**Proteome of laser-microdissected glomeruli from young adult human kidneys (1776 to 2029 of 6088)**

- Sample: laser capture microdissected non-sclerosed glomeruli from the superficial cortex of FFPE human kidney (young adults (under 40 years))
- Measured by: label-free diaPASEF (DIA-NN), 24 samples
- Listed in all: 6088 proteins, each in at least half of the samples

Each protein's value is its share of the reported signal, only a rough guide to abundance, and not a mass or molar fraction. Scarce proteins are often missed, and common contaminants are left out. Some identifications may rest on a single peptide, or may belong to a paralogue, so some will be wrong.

1776. GIT1 – ARF GTPase-activating protein GIT1 [Q9Y2X7] — 77 ppm
1777. BLOC1S2 – Biogenesis of lysosome-related organelles complex 1 subunit 2 [Q6QNY1] — 77 ppm
1778. CAB39 – Calcium-binding protein 39 [Q9Y376] — 77 ppm
1779. TM9SF2 – Transmembrane 9 superfamily member 2 [Q99805] — 77 ppm
1780. ZC3HAV1 – Zinc finger CCCH-type antiviral protein 1 [Q7Z2W4] — 77 ppm
1781. RBP1 – Retinol-binding protein 1 [P09455] — 77 ppm
1782. H2AC20 – Histone H2A type 2-C [Q16777] — 77 ppm
1783. SERPINA4 – Kallistatin [P29622] — 77 ppm
1784. SAA4 – Serum amyloid A-4 protein [P35542] — 77 ppm
1785. PPT1 – Palmitoyl-protein thioesterase 1 [P50897] — 77 ppm
1786. SDCBP – Syntenin-1 [O00560] — 77 ppm
1787. MRRF – Ribosome-recycling factor, mitochondrial [Q96E11] — 77 ppm, detected in 23 of 24
1788. CCDC12 – Coiled-coil domain-containing protein 12 [Q8WUD4] — 77 ppm, detected in 22 of 24
1789. GNPDA1 – Glucosamine-6-phosphate deaminase 1 [P46926] — 76 ppm
1790. MAPRE3 – Microtubule-associated protein RP/EB family member 3 [Q9UPY8] — 76 ppm
1791. CYP4A11 – Cytochrome P450 4A11 [Q02928] — 76 ppm, detected in 23 of 24
1792. ARPP19 – cAMP-regulated phosphoprotein 19 [P56211] — 76 ppm
1793. ERLIN2 – Erlin-2 [O94905] — 76 ppm
1794. CCDC22 – Coiled-coil domain-containing protein 22 [O60826] — 76 ppm
1795. PAPLN – Papilin [O95428] — 76 ppm
1796. IBA57 – Iron-sulfur cluster assembly factor IBA57, mitochondrial [Q5T440] — 76 ppm
1797. RAB3GAP2 – Rab3 GTPase-activating protein non-catalytic subunit [Q9H2M9] — 76 ppm
1798. MYCT1 – Myc target protein 1 [Q8N699] — 76 ppm
1799. EIF3B – Eukaryotic translation initiation factor 3 subunit B [P55884] — 76 ppm
1800. DPYSL4 – Dihydropyrimidinase-related protein 4 [O14531] — 76 ppm
1801. ATP5IF1 – ATPase inhibitor, mitochondrial [Q9UII2] — 76 ppm, detected in 23 of 24
1802. VPS13D – Intermembrane lipid transfer protein VPS13D [Q5THJ4] — 76 ppm, detected in 23 of 24
1803. DYNC1LI1 – Cytoplasmic dynein 1 light intermediate chain 1 [Q9Y6G9] — 76 ppm
1804. PSMD3 – 26S proteasome non-ATPase regulatory subunit 3 [O43242] — 76 ppm
1805. TMT1A – Thiol S-methyltransferase TMT1A [Q9H8H3] — 76 ppm
1806. HUWE1 – E3 ubiquitin-protein ligase HUWE1 [Q7Z6Z7] — 76 ppm
1807. VPS25 – Vacuolar protein-sorting-associated protein 25 [Q9BRG1] — 76 ppm
1808. ARPIN – Arpin [Q7Z6K5] — 76 ppm
1809. DTYMK – Thymidylate kinase [P23919] — 76 ppm
1810. SRRM2 – Serine/arginine repetitive matrix protein 2 [Q9UQ35] — 76 ppm
1811. GLRX3 – Glutaredoxin-3 [O76003] — 76 ppm
1812. FCGRT – IgG receptor FcRn large subunit p51 [P55899] — 76 ppm
1813. PLOD3 – Multifunctional procollagen lysine hydroxylase and glycosyltransferase LH3 [O60568] — 76 ppm
1814. COPS6 – COP9 signalosome complex subunit 6 [Q7L5N1] — 76 ppm
1815. PTGR1 – Prostaglandin reductase 1 [Q14914] — 76 ppm
1816. PTK2 – Focal adhesion kinase 1 [Q05397] — 75 ppm
1817. ASPDH – Aspartate dehydrogenase domain-containing protein [A6ND91] — 75 ppm
1818. COL21A1 – Collagen alpha-1(XXI) chain [Q96P44] — 75 ppm
1819. ALDH3B1 – Aldehyde dehydrogenase family 3 member B1 [P43353] — 75 ppm
1820. PMVK – Phosphomevalonate kinase [Q15126] — 75 ppm
1821. PON1 – Serum paraoxonase/arylesterase 1 [P27169] — 75 ppm
1822. FECH – Ferrochelatase, mitochondrial [P22830] — 75 ppm
1823. PRODH2 – Hydroxyproline dehydrogenase [Q9UF12] — 75 ppm
1824. HEXB – Beta-hexosaminidase subunit beta [P07686] — 75 ppm
1825. SPR – Sepiapterin reductase [P35270] — 75 ppm
1826. PPME1 – Protein phosphatase methylesterase 1 [Q9Y570] — 75 ppm
1827. TRIP10 – Cdc42-interacting protein 4 [Q15642] — 75 ppm
1828. SEC23A – Protein transport protein Sec23A [Q15436] — 75 ppm
1829. PLA2R1 – Secretory phospholipase A2 receptor [Q13018] — 75 ppm
1830. RPL36AL – Ribosomal protein eL42-like [Q969Q0] — 75 ppm
1831. NTN4 – Netrin-4 [Q9HB63] — 75 ppm
1832. CLINT1 – Clathrin interactor 1 [Q14677] — 75 ppm
1833. IARS2 – Isoleucine--tRNA ligase, mitochondrial [Q9NSE4] — 75 ppm
1834. AP1M1 – AP-1 complex subunit mu-1 [Q9BXS5] — 75 ppm
1835. PSMD1 – 26S proteasome non-ATPase regulatory subunit 1 [Q99460] — 75 ppm
1836. EIF2S2 – Eukaryotic translation initiation factor 2 subunit 2 [P20042] — 75 ppm
1837. PRX – Periaxin [Q9BXM0] — 75 ppm
1838. RBM8A – RNA-binding protein 8A [Q9Y5S9] — 75 ppm
1839. STING1 – Stimulator of interferon genes protein [Q86WV6] — 75 ppm
1840. CFI – Complement factor I [P05156] — 75 ppm
1841. ANGPTL6 – Angiopoietin-related protein 6 [Q8NI99] — 75 ppm
1842. PIN1 – Peptidyl-prolyl cis-trans isomerase NIMA-interacting 1 [Q13526] — 75 ppm
1843. ACTN3 – Alpha-actinin-3 [Q08043] — 74 ppm
1844. RPS10 – Small ribosomal subunit protein eS10 [P46783] — 74 ppm
1845. STX12 – Syntaxin-12 [Q86Y82] — 74 ppm
1846. TGFBR3 – Transforming growth factor beta receptor type 3 [Q03167] — 74 ppm
1847. HDHD2 – Haloacid dehalogenase-like hydrolase domain-containing protein 2 [Q9H0R4] — 74 ppm
1848. MOB1B – MOB kinase activator 1B [Q7L9L4] — 74 ppm
1849. QNG1 – Queuosine 5'-phosphate N-glycosylase/hydrolase [Q5T6V5] — 74 ppm
1850. NUDT21 – Cleavage and polyadenylation specificity factor subunit 5 [O43809] — 74 ppm
1851. CRKL – Crk-like protein [P46109] — 74 ppm
1852. PRELP – Prolargin [P51888] — 74 ppm
1853. TIMM9 – Mitochondrial import inner membrane translocase subunit Tim9 [Q9Y5J7] — 74 ppm
1854. PPP2R2A – Serine/threonine-protein phosphatase 2A 55 kDa regulatory subunit B alpha isoform [P63151] — 74 ppm
1855. LLGL2 – LLGL scribble cell polarity complex component 2 [Q6P1M3] — 74 ppm
1856. ARHGAP18 – Rho GTPase-activating protein 18 [Q8N392] — 74 ppm
1857. SELENOP – Selenoprotein P [P49908] — 73 ppm
1858. IPO7 – Importin-7 [O95373] — 73 ppm
1859. NDUFS7 – NADH dehydrogenase [ubiquinone] iron-sulfur protein 7, mitochondrial [O75251] — 73 ppm
1860. PTH1R – Parathyroid hormone/parathyroid hormone-related peptide receptor [Q03431] — 73 ppm
1861. ATAD3A – ATPase family AAA domain-containing protein 3A [Q9NVI7] — 73 ppm
1862. MPC2 – Mitochondrial pyruvate carrier 2 [O95563] — 73 ppm
1863. MARCKSL1 – MARCKS-related protein [P49006] — 73 ppm
1864. C11orf68 – UPF0696 protein C11orf68 [Q9H3H3] — 73 ppm
1865. STON1 – Stonin-1 [Q9Y6Q2] — 73 ppm
1866. USP9X – Ubiquitin carboxyl-terminal hydrolase 9X [Q93008] — 73 ppm
1867. ADSS2 – Adenylosuccinate synthetase isozyme 2 [P30520] — 73 ppm
1868. MAP2K1 – Dual specificity mitogen-activated protein kinase kinase 1 [Q02750] — 73 ppm
1869. DEK – Protein DEK [P35659] — 73 ppm
1870. AMN – Protein amnionless [Q9BXJ7] — 73 ppm
1871. SF3A1 – Splicing factor 3A subunit 1 [Q15459] — 73 ppm
1872. IGLV3-10 – Immunoglobulin lambda variable 3-10 [A0A075B6K4] — 73 ppm
1873. RPS17 – Small ribosomal subunit protein eS17 [P08708] — 73 ppm
1874. UBR4 – E3 ubiquitin-protein ligase UBR4 [Q5T4S7] — 73 ppm
1875. AGL – Glycogen debranching enzyme [P35573] — 73 ppm
1876. ILVBL – 2-hydroxyacyl-CoA lyase 2 [A1L0T0] — 73 ppm
1877. FDXR – NADPH:adrenodoxin oxidoreductase, mitochondrial [P22570] — 73 ppm
1878. MBOAT7 – Membrane-bound acylglycerophosphatidylinositol O-acyltransferase MBOAT7 [Q96N66] — 73 ppm
1879. GNAI1 – Guanine nucleotide-binding protein G(i) subunit alpha-1 [P63096] — 73 ppm
1880. MCCC2 – Methylcrotonoyl-CoA carboxylase beta chain, mitochondrial [Q9HCC0] — 72 ppm
1881. ACAA1 – 3-ketoacyl-CoA thiolase, peroxisomal [P09110] — 72 ppm
1882. GPX4 – Phospholipid hydroperoxide glutathione peroxidase GPX4 [P36969] — 72 ppm
1883. PROS1 – Vitamin K-dependent protein S [P07225] — 72 ppm
1884. C1orf226 – Uncharacterized protein C1orf226 [A1L170] — 72 ppm
1885. LSM8 – U6 snRNA-associated Sm-like protein LSm8 [O95777] — 72 ppm
1886. PRDX4 – Peroxiredoxin-4 [Q13162] — 72 ppm
1887. AASS – Alpha-aminoadipic semialdehyde synthase, mitochondrial [Q9UDR5] — 72 ppm
1888. PSMB5 – Proteasome subunit beta type-5 [P28074] — 72 ppm
1889. PDIA5 – Protein disulfide-isomerase A5 [Q14554] — 72 ppm
1890. ARF5 – ADP-ribosylation factor 5 [P84085] — 72 ppm
1891. IGLV1-51 – Immunoglobulin lambda variable 1-51 [P01701] — 72 ppm
1892. ARL2 – ADP-ribosylation factor-like protein 2 [P36404] — 72 ppm
1893. LAMTOR3 – Ragulator complex protein LAMTOR3 [Q9UHA4] — 72 ppm
1894. LRRC57 – Leucine-rich repeat-containing protein 57 [Q8N9N7] — 72 ppm
1895. ERI3 – ERI1 exoribonuclease 3 [O43414] — 72 ppm
1896. UGDH – UDP-glucose 6-dehydrogenase [O60701] — 72 ppm
1897. PIP4K2A – Phosphatidylinositol 5-phosphate 4-kinase type-2 alpha [P48426] — 72 ppm
1898. SYNE2 – Nesprin-2 [Q8WXH0] — 72 ppm
1899. ARHGEF37 – Rho guanine nucleotide exchange factor 37 [A1IGU5] — 72 ppm
1900. DTNB – Dystrobrevin beta [O60941] — 72 ppm
1901. UBLCP1 – Ubiquitin-like domain-containing CTD phosphatase 1 [Q8WVY7] — 72 ppm
1902. POLR2M – DNA-directed RNA polymerase II subunit GRINL1A, isoforms 4/5 [Q6EEV4] — 72 ppm
1903. ISOC2 – Isochorismatase domain-containing protein 2 [Q96AB3] — 71 ppm
1904. VPS4A – Vacuolar protein sorting-associated protein 4A [Q9UN37] — 71 ppm
1905. ECM1 – Extracellular matrix protein 1 [Q16610] — 71 ppm
1906. GFPT1 – Glutamine--fructose-6-phosphate aminotransferase [isomerizing] 1 [Q06210] — 71 ppm
1907. RDH14 – Retinol dehydrogenase 14 [Q9HBH5] — 71 ppm
1908. VAPB – Vesicle-associated membrane protein-associated protein B/C [O95292] — 71 ppm
1909. TMEM11 – Transmembrane protein 11, mitochondrial [P17152] — 71 ppm
1910. KIF13B – Kinesin-like protein KIF13B [Q9NQT8] — 71 ppm
1911. HCFC1 – Host cell factor 1 [P51610] — 71 ppm
1912. ALDH16A1 – Aldehyde dehydrogenase family 16 member A1 [Q8IZ83] — 71 ppm
1913. MAP2K2 – Dual specificity mitogen-activated protein kinase kinase 2 [P36507] — 71 ppm
1914. CCDC93 – Coiled-coil domain-containing protein 93 [Q567U6] — 71 ppm
1915. BASP1 – Brain acid soluble protein 1 [P80723] — 71 ppm
1916. LPCAT2 – Lysophosphatidylcholine acyltransferase 2 [Q7L5N7] — 71 ppm
1917. VAC14 – Protein VAC14 homolog [Q08AM6] — 71 ppm
1918. PLAA – Phospholipase A-2-activating protein [Q9Y263] — 71 ppm
1919. CD81 – CD81 antigen [P60033] — 71 ppm
1920. GFM1 – Elongation factor G, mitochondrial [Q96RP9] — 70 ppm
1921. RNASE3 – Eosinophil cationic protein [P12724] — 70 ppm, detected in 23 of 24
1922. PPP1R9B – Neurabin-2 [Q96SB3] — 70 ppm
1923. CPNE8 – Copine-8 [Q86YQ8] — 70 ppm
1924. CLEC3B – Tetranectin [P05452] — 70 ppm
1925. TOM1 – Target of Myb1 membrane trafficking protein [O60784] — 70 ppm
1926. CXADR – Coxsackievirus and adenovirus receptor [P78310] — 70 ppm
1927. CSDE1 – Cold shock domain-containing protein E1 [O75534] — 70 ppm
1928. UBXN6 – UBX domain-containing protein 6 [Q9BZV1] — 70 ppm
1929. ARGLU1 – Arginine and glutamate-rich protein 1 [Q9NWB6] — 70 ppm
1930. SLC25A10 – Mitochondrial dicarboxylate carrier [Q9UBX3] — 70 ppm
1931. SDC4 – Syndecan-4 [P31431] — 70 ppm
1932. MPDZ – Multiple PDZ domain protein [O75970] — 70 ppm
1933. AP3S1 – AP-3 complex subunit sigma-1 [Q92572] — 70 ppm
1934. NDUFA6 – NADH dehydrogenase [ubiquinone] 1 alpha subcomplex subunit 6 [P56556] — 70 ppm
1935. MRI1 – Methylthioribose-1-phosphate isomerase [Q9BV20] — 70 ppm
1936. PRCP – Lysosomal Pro-X carboxypeptidase [P42785] — 70 ppm
1937. SSRP1 – FACT complex subunit SSRP1 [Q08945] — 70 ppm
1938. TTC38 – Tetratricopeptide repeat protein 38 [Q5R3I4] — 70 ppm
1939. LIMCH1 – LIM and calponin homology domains-containing protein 1 [Q9UPQ0] — 70 ppm
1940. SRP68 – Signal recognition particle subunit SRP68 [Q9UHB9] — 69 ppm
1941. BPNT1 – 3'(2'),5'-bisphosphate nucleotidase 1 [O95861] — 69 ppm
1942. NDUFA12 – NADH dehydrogenase [ubiquinone] 1 alpha subcomplex subunit 12 [Q9UI09] — 69 ppm
1943. GRPEL1 – GrpE protein homolog 1, mitochondrial [Q9HAV7] — 69 ppm
1944. ERMP1 – Endoplasmic reticulum metallopeptidase 1 [Q7Z2K6] — 69 ppm
1945. WIPF2 – WAS/WASL-interacting protein family member 2 [Q8TF74] — 69 ppm
1946. PRKAR1A – cAMP-dependent protein kinase type I-alpha regulatory subunit [P10644] — 69 ppm
1947. ERGIC1 – Endoplasmic reticulum-Golgi intermediate compartment protein 1 [Q969X5] — 69 ppm
1948. TIE1 – Tyrosine-protein kinase receptor Tie-1 [P35590] — 69 ppm, detected in 23 of 24
1949. PTBP3 – Polypyrimidine tract-binding protein 3 [O95758] — 69 ppm
1950. ACIN1 – Apoptotic chromatin condensation inducer in the nucleus [Q9UKV3] — 69 ppm
1951. PRPF31 – U4/U6 small nuclear ribonucleoprotein Prp31 [Q8WWY3] — 69 ppm
1952. SEC24B – Protein transport protein Sec24B [O95487] — 69 ppm
1953. AHCYL2 – Adenosylhomocysteinase 3 [Q96HN2] — 69 ppm
1954. DLG1 – Disks large homolog 1 [Q12959] — 69 ppm
1955. LXN – Latexin [Q9BS40] — 69 ppm
1956. WDFY1 – WD repeat and FYVE domain-containing protein 1 [Q8IWB7] — 69 ppm
1957. OAS3 – 2'-5'-oligoadenylate synthase 3 [Q9Y6K5] — 69 ppm
1958. BOLA2 – BolA-like protein 2 [Q9H3K6] — 68 ppm
1959. ARL8A – ADP-ribosylation factor-like protein 8A [Q96BM9] — 68 ppm
1960. RAB4B – Ras-related protein Rab-4B [P61018] — 68 ppm
1961. TSN – Translin [Q15631] — 68 ppm
1962. SAFB – Scaffold attachment factor B1 [Q15424] — 68 ppm
1963. KAT7 – Histone acetyltransferase KAT7 [O95251] — 68 ppm
1964. TPT1 – Translationally-controlled tumor protein [P13693] — 68 ppm
1965. PCNP – PEST proteolytic signal-containing nuclear protein [Q8WW12] — 68 ppm
1966. PSMD12 – 26S proteasome non-ATPase regulatory subunit 12 [O00232] — 68 ppm
1967. VTI1B – Vesicle transport through interaction with t-SNAREs homolog 1B [Q9UEU0] — 68 ppm
1968. PRKCA – Protein kinase C alpha type [P17252] — 68 ppm
1969. BCAT2 – Branched-chain-amino-acid aminotransferase, mitochondrial [O15382] — 68 ppm
1970. SNRNP200 – U5 small nuclear ribonucleoprotein 200 kDa helicase [O75643] — 68 ppm
1971. ANKFY1 – Rabankyrin-5 [Q9P2R3] — 68 ppm
1972. AGXT2 – Alanine--glyoxylate aminotransferase 2, mitochondrial [Q9BYV1] — 68 ppm
1973. CPM – Carboxypeptidase M [P14384] — 68 ppm
1974. EPS15 – Epidermal growth factor receptor substrate 15 [P42566] — 68 ppm
1975. DRAP1 – Dr1-associated corepressor [Q14919] — 68 ppm
1976. TRIM25 – E3 ubiquitin/ISG15 ligase TRIM25 [Q14258] — 68 ppm
1977. PSIP1 – PC4 and SFRS1-interacting protein [O75475] — 68 ppm
1978. PRKG1 – cGMP-dependent protein kinase 1 [Q13976] — 67 ppm
1979. PHACTR4 – Phosphatase and actin regulator 4 [Q8IZ21] — 67 ppm
1980. SPARC – SPARC [P09486] — 67 ppm, detected in 23 of 24
1981. STOML2 – Stomatin-like protein 2, mitochondrial [Q9UJZ1] — 67 ppm
1982. HIP1R – Huntingtin-interacting protein 1-related protein [O75146] — 67 ppm
1983. TNPO3 – Transportin-3 [Q9Y5L0] — 67 ppm
1984. APOL2 – Apolipoprotein L2 [Q9BQE5] — 67 ppm
1985. CD9 – CD9 antigen [P21926] — 67 ppm
1986. EPB41L5 – Band 4.1-like protein 5 [Q9HCM4] — 67 ppm
1987. VPS26B – Vacuolar protein sorting-associated protein 26B [Q4G0F5] — 67 ppm
1988. SNX9 – Sorting nexin-9 [Q9Y5X1] — 67 ppm
1989. SERBP1 – SERPINE1 mRNA-binding protein 1 [Q8NC51] — 67 ppm
1990. NUMB – Protein numb homolog [P49757] — 67 ppm
1991. PYGL – Glycogen phosphorylase, liver form [P06737] — 67 ppm
1992. AP3D1 – AP-3 complex subunit delta-1 [O14617] — 67 ppm
1993. VPS52 – Vacuolar protein sorting-associated protein 52 homolog [Q8N1B4] — 67 ppm
1994. EXOC2 – Exocyst complex component 2 [Q96KP1] — 67 ppm
1995. EIPR1 – EARP and GARP complex-interacting protein 1 [Q53HC9] — 67 ppm
1996. NDUFS4 – NADH dehydrogenase [ubiquinone] iron-sulfur protein 4, mitochondrial [O43181] — 67 ppm
1997. WASHC5 – WASH complex subunit 5 [Q12768] — 67 ppm
1998. APOO – MICOS complex subunit MIC26 [Q9BUR5] — 67 ppm
1999. VTI1A – Vesicle transport through interaction with t-SNAREs homolog 1A [Q96AJ9] — 67 ppm
2000. NPC2 – NPC intracellular cholesterol transporter 2 [P61916] — 66 ppm
2001. ADSL – Adenylosuccinate lyase [P30566] — 66 ppm
2002. PRMT5 – Protein arginine N-methyltransferase 5 [O14744] — 66 ppm
2003. CD44 – CD44 antigen [P16070] — 66 ppm
2004. SEC13 – Protein SEC13 homolog [P55735] — 66 ppm
2005. SLC5A2 – Sodium/glucose cotransporter 2 [P31639] — 66 ppm
2006. SDSL – Serine dehydratase-like [Q96GA7] — 66 ppm
2007. CPSF6 – Cleavage and polyadenylation specificity factor subunit 6 [Q16630] — 66 ppm
2008. TOMM20 – Mitochondrial import receptor subunit TOM20 homolog [Q15388] — 66 ppm
2009. RPL21 – Large ribosomal subunit protein eL21 [P46778] — 66 ppm
2010. UBXN1 – UBX domain-containing protein 1 [Q04323] — 66 ppm
2011. NHLRC2 – NHL repeat-containing protein 2 [Q8NBF2] — 66 ppm
2012. SNX18 – Sorting nexin-18 [Q96RF0] — 66 ppm
2013. GGH – Gamma-glutamyl hydrolase [Q92820] — 66 ppm
2014. PSMB10 – Proteasome subunit beta type-10 [P40306] — 66 ppm
2015. PHLDB1 – Pleckstrin homology-like domain family B member 1 [Q86UU1] — 66 ppm
2016. GK2 – Glycerol kinase 2 [Q14410] — 66 ppm
2017. PITHD1 – PITH domain-containing protein 1 [Q9GZP4] — 66 ppm
2018. CAP2 – Adenylyl cyclase-associated protein 2 [P40123] — 65 ppm
2019. TBCD – Tubulin-specific chaperone D [Q9BTW9] — 65 ppm
2020. ENSA – Alpha-endosulfine [O43768] — 65 ppm
2021. WDR77 – Methylosome protein WDR77 [Q9BQA1] — 65 ppm
2022. TSPAN9 – Tetraspanin-9 [O75954] — 65 ppm
2023. CLIP1 – CAP-Gly domain-containing linker protein 1 [P30622] — 65 ppm
2024. STXBP2 – Syntaxin-binding protein 2 [Q15833] — 65 ppm
2025. G3BP1 – Ras GTPase-activating protein-binding protein 1 [Q13283] — 65 ppm
2026. XPO7 – Exportin-7 [Q9UIA9] — 65 ppm
2027. CCAR1 – Cell division cycle and apoptosis regulator protein 1 [Q8IX12] — 65 ppm
2028. PNPT1 – Polyribonucleotide nucleotidyltransferase 1, mitochondrial [Q8TCS8] — 65 ppm
2029. RASSF8 – Ras association domain-containing protein 8 [Q8NHQ8] — 65 ppm